**Protein content of human embryonic stem cell-derived gut endoderm organoids (rows 1–340 of 7157)**

Human embryonic stem cells were differentiated into gut endoderm organoids, a culture model of how the pancreas is specified and buds from the embryonic foregut. Retinoic acid acts through RAR:RXR nuclear receptors to induce the pancreas. This page pools whole-cell proteomes from all conditions.

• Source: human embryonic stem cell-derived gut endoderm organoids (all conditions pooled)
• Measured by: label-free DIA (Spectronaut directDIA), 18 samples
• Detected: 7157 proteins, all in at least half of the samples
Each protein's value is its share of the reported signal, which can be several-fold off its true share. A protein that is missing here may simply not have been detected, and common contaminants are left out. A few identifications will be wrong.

rank	gene_name	description	abundance (ppm)
1	H4C1	Histone H4	54000
2	ACTB/ACTG1	Actin, cytoplasmic 1	22000
3	TUBB	Tubulin beta chain	22000
4	KRT19	Keratin, type I cytoskeletal 19	17000
5	H2BC5/H2BC4/H2BC18/…	Histone H2B type 1-D	16000
6	TUBA1B	Tubulin alpha-1B chain	16000
7	KRT8	Keratin, type II cytoskeletal 8	13000
8	GAPDH	Glyceraldehyde-3-phosphate dehydrogenase	12000
9	EEF1A1	Elongation factor 1-alpha 1	10000
10	HSPA8	Heat shock cognate 71 kDa protein	9800
11	ENO1	Alpha-enolase	9200
12	HNRNPA2B1	Heterogeneous nuclear ribonucleoproteins A2/B1	8300
13	RPS27A	Ubiquitin-ribosomal protein eS31 fusion protein	8100
14	MIF	Macrophage migration inhibitory factor	7500
15	PKM	Pyruvate kinase PKM	7400
16	H1-3	Histone H1.3	6900
17	HSPA5	Endoplasmic reticulum chaperone BiP	6600
18	HSP90B1	Endoplasmin	6600
19	NPM1	Nucleophosmin	6500
20	FSCN1	Fascin	5600
21	HSP90AA1	Heat shock protein HSP 90-alpha	5500
22	HNRNPU	Heterogeneous nuclear ribonucleoprotein U	5300
23	RPS9	Small ribosomal subunit protein uS4	5200
24	HSP90AB1	Heat shock protein HSP 90-beta	5100
25	PRDX1	Peroxiredoxin-1	5100
26	STMN1	Stathmin	4700
27	RPS25	Small ribosomal subunit protein eS25	4500
28	TPI1	Triosephosphate isomerase	4300
29	H1-5	Histone H1.5	4300
30	SERPINH1	Serpin H1	4200
31	KRT18	Keratin, type I cytoskeletal 18	4100
32	RPL12	Large ribosomal subunit protein uL11	3900
33	PRDX6	Peroxiredoxin-6	3800
34	PPIA	Peptidyl-prolyl cis-trans isomerase A	3800
35	HSPE1	10 kDa heat shock protein, mitochondrial	3700
36	HNRNPH1	Heterogeneous nuclear ribonucleoprotein H	3700
37	DDX39B	Spliceosome RNA helicase DDX39B	3700
38	HNRNPD	Heterogeneous nuclear ribonucleoprotein D0	3600
39	FN1	Fibronectin	3600
40	RPL26	Large ribosomal subunit protein uL24	3500
41	HNRNPA1	Heterogeneous nuclear ribonucleoprotein A1	3500
42	PABPC1	Polyadenylate-binding protein 1	3400
43	YWHAZ	14-3-3 protein zeta/delta	3400
44	SET	Protein SET	3200
45	EEF2	Elongation factor 2	3200
46	RPL10A	Large ribosomal subunit protein uL1	3200
47	PDIA4	Isoform of P13667, Protein disulfide-isomerase	3100
48	DDX5	Probable ATP-dependent RNA helicase DDX5	3100
49	EIF5A	Eukaryotic translation initiation factor 5A-1	2900
50	PDIA3	Protein disulfide-isomerase A3	2900
51	HSPD1	60 kDa heat shock protein, mitochondrial	2900
52	TPM4	Tropomyosin alpha-4 chain	2800
53	CTSC	Dipeptidyl peptidase 1	2700
54	LDHB	L-lactate dehydrogenase B chain	2700
55	RPS18	Small ribosomal subunit protein uS13	2600
56	SRSF3	Serine/arginine-rich splicing factor 3	2600
57	RPS20	Small ribosomal subunit protein uS10	2600
58	LDHA	L-lactate dehydrogenase A chain	2500
59	HMGB1	High mobility group protein B1	2500
60	PTBP1	Polypyrimidine tract-binding protein 1	2400
61	NME2	Nucleoside diphosphate kinase B	2400
62	NASP	Nuclear autoantigenic sperm protein	2400
63	UCHL1	Ubiquitin carboxyl-terminal hydrolase isozyme L1	2300
64	TMSB10	Thymosin beta-10	2300
65	RAN	GTP-binding nuclear protein Ran	2300
66	ATP5F1A	ATP synthase F(1) complex subunit alpha, mitochondrial	2100
67	ALDOA	Fructose-bisphosphate aldolase A	2100
68	TPM3	Tropomyosin alpha-3 chain	2100
69	ATP5F1B	ATP synthase F(1) complex subunit beta, mitochondrial	2100
70	EEF1G	Elongation factor 1-gamma	2100
71	RPL6	Large ribosomal subunit protein eL6	2100
72	HNRNPK	Heterogeneous nuclear ribonucleoprotein K	2000
73	ILF3	Interleukin enhancer-binding factor 3	2000
74	CFL1	Cofilin-1	2000
75	PDIA6	Protein disulfide-isomerase A6	2000
76	RPL7A	Large ribosomal subunit protein eL8	1900
77	RPS27	Small ribosomal subunit protein eS27	1900
78	GANAB	Neutral alpha-glucosidase AB	1900
79	RPLP2	Large ribosomal subunit protein P2	1900
80	FASN	Fatty acid synthase	1900
81	PHGDH	D-3-phosphoglycerate dehydrogenase	1900
82	RPS16	Small ribosomal subunit protein uS9	1800
83	CCT7	T-complex protein 1 subunit eta	1800
84	XRCC5	X-ray repair cross-complementing protein 5	1800
85	SRSF1	Serine/arginine-rich splicing factor 1	1800
86	CANX	Calnexin	1800
87	RDX	Radixin	1700
88	RPL8	Large ribosomal subunit protein uL2	1700
89	P4HB	Protein disulfide-isomerase	1700
90	PGAM1	Phosphoglycerate mutase 1	1700
91	IDH1	Isocitrate dehydrogenase [NADP] cytoplasmic	1700
92	G3BP1	Ras GTPase-activating protein-binding protein 1	1700
93	NCL	Nucleolin	1700
94	HNRNPL	Heterogeneous nuclear ribonucleoprotein L	1700
95	SFPQ	Splicing factor, proline- and glutamine-rich	1600
96	H2AC20/H2AC18	Histone H2A type 2-C	1600
97	HNRNPM	Heterogeneous nuclear ribonucleoprotein M	1600
98	RPS13	Small ribosomal subunit protein uS15	1600
99	HNRNPAB	Heterogeneous nuclear ribonucleoprotein A/B	1500
100	PGK1	Phosphoglycerate kinase 1	1500
101	RPS4X	Small ribosomal subunit protein eS4, X isoform	1500
102	MATR3	Isoform of P43243, Matrin-3	1500
103	TKT	Transketolase	1400
104	ANP32A	Acidic leucine-rich nuclear phosphoprotein 32 family member A	1400
105	PRKDC	DNA-dependent protein kinase catalytic subunit	1400
106	MDH2	Malate dehydrogenase, mitochondrial	1400
107	PPIB	Peptidyl-prolyl cis-trans isomerase B	1400
108	PCBP2	Poly(rC)-binding protein 2	1400
109	RPL13	Large ribosomal subunit protein eL13	1400
110	UBE2L3	Ubiquitin-conjugating enzyme E2 L3	1400
111	PSMC1	26S proteasome regulatory subunit 4	1400
112	RPS15A	Small ribosomal subunit protein uS8	1400
113	FLNA	Filamin-A	1400
114	CLTC	Clathrin heavy chain 1	1400
115	LMNB1	Lamin-B1	1300
116	HYOU1	Hypoxia up-regulated protein 1	1300
117	CCT8	T-complex protein 1 subunit theta	1300
118	YWHAE	14-3-3 protein epsilon	1300
119	CKB	Creatine kinase B-type	1300
120	TMED10	Transmembrane emp24 domain-containing protein 10	1300
121	DHX9	ATP-dependent RNA helicase A	1300
122	RPL21	Large ribosomal subunit protein eL21	1300
123	XRCC6	X-ray repair cross-complementing protein 6	1300
124	RPS7	Small ribosomal subunit protein eS7	1300
125	MYH9	Myosin-9	1300
126	ANXA5	Annexin A5	1200
127	RPL15	Large ribosomal subunit protein eL15	1200
128	PTGES3	Prostaglandin E synthase 3	1200
129	APRT	Adenine phosphoribosyltransferase	1200
130	MACROH2A1	Core histone macro-H2A.1	1200
131	CALR	Calreticulin	1200
132	RPL4	Large ribosomal subunit protein uL4	1200
133	EEF1D	Elongation factor 1-delta	1200
134	PRDX2	Peroxiredoxin-2	1200
135	GSTP1	Glutathione S-transferase P	1200
136	GSTO1	Glutathione S-transferase omega-1	1200
137	LIN28A	Protein lin-28 homolog A	1200
138	VCP	Transitional endoplasmic reticulum ATPase	1200
139	KHSRP	Far upstream element-binding protein 2	1200
140	APOE	Apolipoprotein E	1100
141	PFN1	Profilin-1	1100
142	TRIM28	Transcription intermediary factor 1-beta	1100
143	RPS3	Small ribosomal subunit protein uS3	1100
144	HNRNPDL	Heterogeneous nuclear ribonucleoprotein D-like	1100
145	DDX17	Probable ATP-dependent RNA helicase DDX17	1100
146	C1QBP	Complement component 1 Q subcomponent-binding protein, mitochondrial	1100
147	NONO	Non-POU domain-containing octamer-binding protein	1100
148	SMARCC1	SWI/SNF complex subunit SMARCC1	1100
149	RPS10-NUDT3	RPS10-NUDT3 readthrough, Nudix hydrolase domain-containing protein	1100
150	HMGB3	High mobility group protein B3	1100
151	ACTN1	Alpha-actinin-1	1100
152	HNRNPR	Heterogeneous nuclear ribonucleoprotein R	1100
153	HMGN2	Non-histone chromosomal protein HMG-17	1100
154	PA2G4	Proliferation-associated protein 2G4	1100
155	ANXA2	Annexin A2	1100
156	CCT3	T-complex protein 1 subunit gamma	1000
157	RPL18	Large ribosomal subunit protein eL18	1000
158	PPP2R1A	Serine/threonine-protein phosphatase 2A 65 kDa regulatory subunit A alpha isoform	1000
159	PSMC4	26S proteasome regulatory subunit 6B	1000
160	ARF3	ADP-ribosylation factor 3	1000
161	RPS19	Small ribosomal subunit protein eS19	1000
162	STIP1	Stress-induced-phosphoprotein 1	1000
163	MCM2	DNA replication licensing factor MCM2	1000
164	FUBP1	Far upstream element-binding protein 1	1000
165	SPTAN1	Spectrin alpha chain, non-erythrocytic 1	1000
166	KHDRBS1	KH domain-containing, RNA-binding, signal transduction-associated protein 1	1000
167	RANBP1	Ran-specific GTPase-activating protein	1000
168	RPLP0	Large ribosomal subunit protein uL10	990
169	GLO1	Lactoylglutathione lyase	990
170	RPSA	Small ribosomal subunit protein uS2	990
171	AHCY	Adenosylhomocysteinase	990
172	SRSF7	Serine/arginine-rich splicing factor 7	980
173	GDI2	Rab GDP dissociation inhibitor beta	980
174	HSPA1A/HSPA1B	Heat shock 70 kDa protein 1A	980
175	RPS21	Small ribosomal subunit protein eS21	980
176	HSPA9	Stress-70 protein, mitochondrial	960
177	TXNDC17	Thioredoxin domain-containing protein 17	960
178	TMA7	Translation machinery-associated protein 7	940
179	PRKCSH	Glucosidase 2 subunit beta	940
180	DBN1	Drebrin	930
181	RPS6	Small ribosomal subunit protein eS6	920
182	TXN	Thioredoxin	920
183	MRTO4	mRNA turnover protein 4 homolog	910
184	CCT6A	T-complex protein 1 subunit zeta	900
185	RPL3	Large ribosomal subunit protein uL3	900
186	UBA1	Ubiquitin-like modifier-activating enzyme 1	900
187	DDX3X	ATP-dependent RNA helicase DDX3X	900
188	SND1	Staphylococcal nuclease domain-containing protein 1	900
189	HNRNPA3	Heterogeneous nuclear ribonucleoprotein A3	900
190	MACROH2A2	Core histone macro-H2A.2	890
191	YBX1	Y-box-binding protein 1	890
192	DPYSL2	Isoform of Q16555, Dihydropyrimidinase-related protein 2	890
193	ALPL	Alkaline phosphatase, tissue-nonspecific isozyme	890
194	CCT4	T-complex protein 1 subunit delta	880
195	BSG	Basigin	880
196	HMGB2	High mobility group protein B2	880
197	RPL23A	Large ribosomal subunit protein uL23	870
198	RPL9	Large ribosomal subunit protein uL6	870
199	SRSF6	Serine/arginine-rich splicing factor 6	860
200	FLNB	Filamin-B	860
201	ACTA1	Isoform of P68133, Actin, alpha skeletal muscle	860
202	EIF4A1	Eukaryotic initiation factor 4A-I	850
203	IGF2BP1	Insulin-like growth factor 2 mRNA-binding protein 1	840
204	EZR	Ezrin	830
205	CKAP4	Cytoskeleton-associated protein 4	830
206	PEDS1-UBE2V1	PEDS1-UBE2V1 readthrough, UBC core domain-containing protein	830
207	RPL11	Large ribosomal subunit protein uL5	830
208	RPS3A	Small ribosomal subunit protein eS1	830
209	CTSD	Cathepsin D	820
210	RPL5	Large ribosomal subunit protein uL18	820
211	ARF4	Isoform of P18085, ADP-ribosylation factor 4	820
212	RPL14	Large ribosomal subunit protein eL14	810
213	SOD1	Superoxide dismutase [Cu-Zn]	810
214	RPS12	Small ribosomal subunit protein eS12	810
215	RPL27A	Large ribosomal subunit protein uL15	810
216	RTRAF	RNA transcription, translation and transport factor protein	810
217	CSE1L	Exportin-2	790
218	PARK7	Parkinson disease protein 7	790
219	HSPA4	Heat shock 70 kDa protein 4	780
220	RACK1	Small ribosomal subunit protein RACK1	770
221	DBI	Acyl-CoA-binding protein	770
222	RBBP7	Histone-binding protein RBBP7	770
223	HNRNPC	Isoform of P07910, RRM domain-containing protein	760
224	PCBP1	Poly(rC)-binding protein 1	760
225	PRDX4	Peroxiredoxin-4	760
226	TUBB4A	Tubulin beta-4A chain	760
227	FKBP3	Peptidyl-prolyl cis-trans isomerase FKBP3	750
228	RPL28	Large ribosomal subunit protein eL28	750
229	SERPINB9	Serpin B9	750
230	TMED9	Transmembrane emp24 domain-containing protein 9	740
231	AHNAK	Neuroblast differentiation-associated protein AHNAK	740
232	PGD	6-phosphogluconate dehydrogenase, decarboxylating	720
233	CCT2	T-complex protein 1 subunit beta	720
234	MDH1	Malate dehydrogenase, cytoplasmic	710
235	TPT1	Translationally-controlled tumor protein	710
236	ERP29	Endoplasmic reticulum resident protein 29	710
237	WARS1	Tryptophan--tRNA ligase, cytoplasmic	710
238	NUTF2	Nuclear transport factor 2	710
239	ILF2	Interleukin enhancer-binding factor 2	700
240	ATIC	Bifunctional purine biosynthesis protein ATIC	700
241	SSR1	Translocon-associated protein subunit alpha	700
242	MCM3	DNA replication licensing factor MCM3	700
243	DPYSL3	Dihydropyrimidinase-related protein 3	700
244	SNRPD2	Small nuclear ribonucleoprotein Sm D2	700
245	WDR1	WD repeat-containing protein 1	690
246	RPS23	Small ribosomal subunit protein uS12	690
247	LRPPRC	Leucine-rich PPR motif-containing protein, mitochondrial	690
248	YWHAQ	14-3-3 protein theta	690
249	TBCA	Tubulin-specific chaperone A	690
250	RPL24	Large ribosomal subunit protein eL24	690
251	RBMX	RNA-binding motif protein, X chromosome	680
252	KPNB1	Importin subunit beta-1	680
253	LUC7L	Putative RNA-binding protein Luc7-like 1	670
254	AP2S1	Isoform of P53680, AP complex subunit sigma	670
255	PRDX5	Peroxiredoxin-5, mitochondrial	660
256	PHB2	Prohibitin-2	660
257	ANXA6	Annexin A6	660
258	RANGAP1	Ran GTPase-activating protein 1	660
259	RPL18A	Large ribosomal subunit protein eL20	660
260	SALL2	Isoform of Q9Y467, Sal-like protein 2	650
261	SF3B2	Splicing factor 3B subunit 2	640
262	PCNA	Proliferating cell nuclear antigen	640
263	PSMB2	Proteasome subunit beta type-2	640
264	DUT	Deoxyuridine 5'-triphosphate nucleotidohydrolase, mitochondrial	630
265	EFTUD2	116 kDa U5 small nuclear ribonucleoprotein component	630
266	PLIN3	Perilipin-3	630
267	RPL22	Large ribosomal subunit protein eL22	630
268	CNDP2	Cytosolic non-specific dipeptidase	620
269	RPL35A	Large ribosomal subunit protein eL33	620
270	CBX3	Chromobox protein homolog 3	620
271	RCC2	Protein RCC2	610
272	RBM4	RNA-binding protein 4	610
273	COPA	Coatomer subunit alpha	600
274	SPTBN1	Spectrin beta chain, non-erythrocytic 1	600
275	NME1	Nucleoside diphosphate kinase A	600
276	PSMD2	26S proteasome non-ATPase regulatory subunit 2	600
277	UBE2N	Ubiquitin-conjugating enzyme E2 N	600
278	TUBA1C	Isoform of Q9BQE3, Tubulin alpha-1C chain	600
279	SUMO1	Small ubiquitin-related modifier 1	600
280	RBBP4	Histone-binding protein RBBP4	590
281	SLC2A3	Solute carrier family 2, facilitated glucose transporter member 3	590
282	SLC25A6	ADP/ATP translocase 3	590
283	EIF5	Eukaryotic translation initiation factor 5	590
284	FBN2	Fibrillin-2	590
285	LMNB2	Lamin-B2	580
286	SSR4	Translocon-associated protein subunit delta	580
287	EIF3CL/EIF3C	Eukaryotic translation initiation factor 3 subunit C-like protein	570
288	PSAP	Prosaposin	570
289	CARHSP1	Calcium-regulated heat-stable protein 1	570
290	RPN2	Dolichyl-diphosphooligosaccharide--protein glycosyltransferase subunit 2	570
291	SNRNP70	U1 small nuclear ribonucleoprotein 70 kDa	570
292	GTF2I	General transcription factor II-I	560
293	GPI	Glucose-6-phosphate isomerase	560
294	RPN1	Dolichyl-diphosphooligosaccharide--protein glycosyltransferase subunit 1	550
295	SNRPA1	U2 small nuclear ribonucleoprotein A'	550
296	NHERF1	Na(+)/H(+) exchange regulatory cofactor NHE-RF1	550
297	PAFAH1B3	Platelet-activating factor acetylhydrolase IB subunit alpha1	550
298	RPL17	Large ribosomal subunit protein uL22	550
299	COX4I1	Cytochrome c oxidase subunit 4 isoform 1, mitochondrial	550
300	HINT1	Adenosine 5'-monophosphoramidase HINT1	550
301	DARS1	Aspartate--tRNA ligase, cytoplasmic	550
302	SNRPGP15/SNRPG	Putative small nuclear ribonucleoprotein G-like protein 15	540
303	TLN1	Talin-1	540
304	SAFB	Scaffold attachment factor B1	540
305	PSMC3	26S proteasome regulatory subunit 6A	540
306	TUBB2A	Tubulin beta-2A chain	530
307	SMU1	WD40 repeat-containing protein SMU1	530
308	TCP1	T-complex protein 1 subunit alpha	530
309	RPS15	Small ribosomal subunit protein uS19	530
310	SYNCRIP	Heterogeneous nuclear ribonucleoprotein Q	520
311	RPS14	Small ribosomal subunit protein uS11	520
312	IMPDH2	Inosine-5'-monophosphate dehydrogenase 2	520
313	PSAT1	Phosphoserine aminotransferase	520
314	CCT5	T-complex protein 1 subunit epsilon	520
315	MAT2A	S-adenosylmethionine synthase isoform type-2	510
316	ANP32B	Acidic leucine-rich nuclear phosphoprotein 32 family member B	510
317	SERBP1	SERPINE1 mRNA-binding protein 1	510
318	VCAN	Versican core protein	510
319	SEPTIN9	Septin-9	500
320	SF3B1	Splicing factor 3B subunit 1	500
321	RPS8	Small ribosomal subunit protein eS8	500
322	PFAS	Phosphoribosylformylglycinamidine synthase	490
323	TUBB3	Tubulin beta-3 chain	490
324	FADS2	Acyl-CoA 6-desaturase	490
325	HSD17B4	Peroxisomal multifunctional enzyme type 2	490
326	VAPA	Vesicle-associated membrane protein-associated protein A	490
327	SALL4	Sal-like protein 4	490
328	FERMT2	Fermitin family homolog 2	480
329	RPS17	Small ribosomal subunit protein eS17	480
330	THRAP3	Thyroid hormone receptor-associated protein 3	480
331	RPS10	Small ribosomal subunit protein eS10	480
332	STMN2	Stathmin-2	480
333	CLTA	Clathrin light chain A	470
334	RPL7	Large ribosomal subunit protein uL30	470
335	CAPZA2	F-actin-capping protein subunit alpha-2	470
336	PAFAH1B2	Platelet-activating factor acetylhydrolase IB subunit alpha2	470
337	TXNDC12	Thioredoxin domain-containing protein 12	470
338	SRSF9	Serine/arginine-rich splicing factor 9	470
339	FBL	rRNA 2'-O-methyltransferase fibrillarin	470
340	HSPB1	Heat shock protein beta-1	470

Histones, actin, tubulins and glycolytic enzymes lead the list, as in most proliferating cultured cells. The simple-epithelial keratins KRT8, KRT18 and KRT19 rank among the most abundant proteins, consistent with an endoderm-derived epithelium. Fibronectin and the collagen chaperone SERPINH1 are also prominent.